Polar metabolites in human pancreatic cancer cell lines (negative-mode HILIC)

These are untreated pancreatic cancer lines from the Cancer Cell Line Encyclopedia, grown in standard media with fetal bovine serum. Polar metabolites were extracted with cold 80% methanol and measured by targeted HILIC mass spectrometry in negative ion mode. The panel centres on organic acids, sugar phosphates, nucleotides and cofactors.

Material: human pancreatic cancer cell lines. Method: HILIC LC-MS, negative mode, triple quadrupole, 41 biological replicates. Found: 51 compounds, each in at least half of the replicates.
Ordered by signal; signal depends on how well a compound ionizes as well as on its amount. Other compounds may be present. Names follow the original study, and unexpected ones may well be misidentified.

1. Hexose
2. Lactic acid
3. Sorbitol
4. Malic acid
5. Succinic acid or Methylmalonic acid
6. Citric acid
7. Glutathione
8. Pantothenic acid
9. Fumaric acid or Maleic acid or 2-Oxoisovaleric acid
10. Phosphocreatine
11. Hexose phosphate
12. Xanthine
13. Uracil
14. UDP-galactose or UDP-glucose
15. Uric acid
16. NAD+
17. Inositol
18. Glycerol 3-phosphate
19. Thymine — seen in 35 of 41
20. Isocitric acid
21. Ribose 5-phosphate or Ribulose 5-phosphate
22. Glucuronic acid
23. Uridine
24. 2-Oxoglutaric acid — seen in 35 of 41
25. Glutathione disulfide — seen in 38 of 41
26. Dihydroxyacetone phosphate or Glyceraldehyde 3-phosphate — seen in 38 of 41
27. 4-Pyridoxic acid — seen in 31 of 41
28. 3-Phosphoglyceric acid
29. Oxalic acid — seen in 32 of 41
30. AMP
31. Adipic acid
32. Aconitic acid
33. 6-Phosphogluconic acid — seen in 31 of 41
34. 2-Aminoadipic acid — seen in 35 of 41
35. Hypoxanthine — seen in 36 of 41
36. Adenine — seen in 38 of 41
37. Cystathionine — seen in 34 of 41
38. Inosine
39. GMP — seen in 40 of 41
40. Malondialdehyde — seen in 40 of 41
41. 3-Methyladipic acid or Pimelic acid — seen in 29 of 41
42. Phosphoenolpyruvic acid — seen in 40 of 41
43. Erythrose 4-phosphate — seen in 29 of 41
44. Kynurenine — seen in 39 of 41
45. 2-Hydroxybutyric acid — seen in 27 of 41
46. Cytidine — seen in 33 of 41
47. Guanosine — seen in 36 of 41
48. NADP+ — seen in 35 of 41
49. CMP — seen in 35 of 41
50. dCMP — seen in 24 of 41
51. cAMP — seen in 31 of 41

Hexose, lactate and sorbitol lead, followed by malate, succinate and citrate. Glutathione also ranks high. Signal per compound depends on ionization, so the ranking is only semi-quantitative.